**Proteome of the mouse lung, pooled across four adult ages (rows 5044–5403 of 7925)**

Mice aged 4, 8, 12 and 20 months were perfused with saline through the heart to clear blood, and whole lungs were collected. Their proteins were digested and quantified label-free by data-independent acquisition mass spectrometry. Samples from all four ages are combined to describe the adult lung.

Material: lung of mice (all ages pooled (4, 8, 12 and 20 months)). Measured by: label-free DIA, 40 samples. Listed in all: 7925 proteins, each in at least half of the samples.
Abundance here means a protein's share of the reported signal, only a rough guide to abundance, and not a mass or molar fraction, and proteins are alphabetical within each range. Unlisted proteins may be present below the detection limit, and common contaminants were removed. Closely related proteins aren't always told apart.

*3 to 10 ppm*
  Abhd4
  Acss3
  Adck1
  Adgra2
  Adgrl3
  Adprm
  Afg1l
  Aif1
  Ak4
  Aldh1l2
  Anapc5
  Antxr1
  Apbb2
  Apcs
  Apod
  Arhgap21
  Arhgap23
  Arhgef10
  Arhgef16
  Arhgef3
  Arid4a
  Asap1
  Atp6v0a2
  Atp9b
  B9d1
  Bad
  Bcl10
  Bloc1s3
  Borcs6
  Camsap3
  Cand2
  Cars2
  Ccdc39
  Ccdc43
  Ccdc51
  Ccl6
  Ccser2
  Cd37
  Cdc40
  Cep131
  Cep170
  Ces1e
  Cfap52
  Chil4
  Cmc1
  Cmc4
  Coq5
  Cox17
  Cox4i2
  Cox6a2
  Cpd
  Cpne8
  Cpsf4
  Csf1r
  Ctsf
  Ctsl
  Cwc27
  Cwf19l1
  Cyhr1
  Cyp27a1
  Cyth2
  Cyth4
  Dbr1
  Dcp1a
  Ddx19b
  Dennd5b
  Dhx16
  Dhx38
  Dmap1
  Dnah11
  Dnai2
  Dnajc2
  Dnajc24
  Dnttip1
  Dut
  Egln1
  Eif2b1
  Emc10
  Ephb3
  Eps8
  Erich3
  Erlec1
  Esrp2
  Evi2b
  Exoc3l4
  Exosc2
  Fam20b
  Fas
  Fbln2
  Fbxl8
  Fbxo3
  Fbxo7
  Fbxw17
  Fer
  Fes
  Fkbp7
  Folh1
  FRRS1
  Gbp6
  Glt28d2
  Gm12695
  Gm49368
  Gmpr
  Gp9
  Gpam
  Gpr182
  Gpx8
  Grb14
  Grtp1
  Grwd1
  Gxylt1
  H1f10
  Hars2
  Hddc2
  Heatr5a
  Hemk2
  Herc2
  Hid1
  Icoslg
  Ifit1
  Ift122
  Ighv1-18
  Ighv1-52
  Ighv1-62-2
  Ighv3-6
  Igkv13-84
  Igkv2-109
  Igkv3-12
  Il12b
  Il33
  Inpp5f
  Ints10
  Ints5
  Irak1
  Isg20
  Ivns1abp
  Jam2
  Jam3
  Jtb
  Kbtbd2
  Kcnab2
  Kif3a
  L2hgdh
  Lck
  Lhpp
  Lpxn
  Lratd2
  Lrrc45
  Lrrc58
  Lsr
  Ltbp2
  Lyar
  Maged2
  Map3k5
  Mcemp1
  Mcfd2
  Mcm2
  Mcm6
  Med4
  Megf6
  Mfap1a/Mfap1b
  Mical2
  Mier1
  Mif4gd
  Mipep
  Mlkl
  Mon1a
  Morf4l2
  Mov10
  Mroh1
  Mrpl10
  Mrpl15
  Mrpl18
  Mrpl23
  Mrpl39
  Mrpl4
  Mrpl46
  Mrps21
  Mrps27
  Mrps28
  Mrps7
  Mrto4
  Msh2
  Msl1
  Mtss1
  Mttp
  Myh7
  Nbeal2
  Nckap5
  Ndnf
  Nectin1
  Nedd9
  Nefl
  Nelfe
  Nemp1
  Nfatc1
  Nfix
  Nfxl1
  Nhsl1
  Nmt2
  Notch2
  Npm3
  Ntm
  Nudt12
  Nudt19
  Ormdl2
  Oxa1l
  P18528 Ig heavy chain V region 6.96
  P33monox
  Pafah2
  Pak1ip1
  Pan3
  Parn
  Paxbp1
  Pde4d
  Pdpk1
  Pdzd11
  Pdzd8
  Pecr
  Pex19
  Pex5
  Pigu
  Pip5k1a
  Pisd
  Pla2r1
  Plaat3
  Plod1
  Plod2
  Podn
  Polr1c
  Ppip5k2
  Ppp1r16a
  Ppp1r9a
  Ppp2r1b
  Prp4k
  Prph
  Prrc2b
  Ptcd3
  Ptdss2
  Pten
  Ptpmt1
  Ptpn13
  Q8WUR0 Protein C19orf12 homolog
  Rabgap1l
  Rad50
  Rars2
  Rbck1
  Rbm15
  Rbm28
  Rbpj
  Rbsn
  Reep3
  Rictor
  Rin2
  Riox2
  Rmc1
  Rmnd5a
  Rnaseh2b
  Rnf214
  Rngtt
  Rpp25l
  Rrp12
  Rrp9
  Rrs1
  Rtf1
  Rtkn
  Rufy3
  Ryr1
  Sap130
  Scaf8
  Scd1
  Sdc4
  Sec14l1
  Serinc5
  Sh2d3c
  Sik3
  Sipa1l3
  Slc12a5
  Slc25a16
  Slc25a32
  Slc26a2
  Slc33a1
  Slc8a1
  Smad2
  Smarca4
  Smdt1
  Smpx
  Snx13
  Snx33
  Sra1
  Srbd1
  Stim2
  Stk39
  Stx16
  Sugp1
  Syp
  Taco1
  Taf9b
  Tamm41
  Tatdn1
  Tax1bp1
  Tbc1d13
  Tbrg4
  Tbxas1
  Tekt4
  Telo2
  Tex10
  Tfpi
  Tgfb1
  Tgfbrap1
  Thoc5
  Timm21
  Timm29
  Tlk1
  Tmed1
  Tmem168
  Tmem260
  Tmem50b
  Tmem9b
  Tom1l1
  Top3b
  Tp53rkb
  Tpcn1
  Tpmt
  Trim21
  Trpm4
  Tsc22d4
  Tulp3
  Txndc9
  Ubac1
  Ubap2
  Ube3c
  Ubxn10
  Uevld
  Upk1b
  Upk3b
  Usf1
  Usf2
  Uvrag
  Vangl1
  Vezf1
  Vma22
  Wdcp
  Wdr12
  Wdr35
  Wdr45
  Wipf3
  Wrap73
  Wtip
  Xaf1
  Xpot
  Yars2
  Zc3hc1
  Zdhhc20
  Zdhhc5
  Zfp185
  Zhx2
  Zmynd8
  Znf593
  Zzef1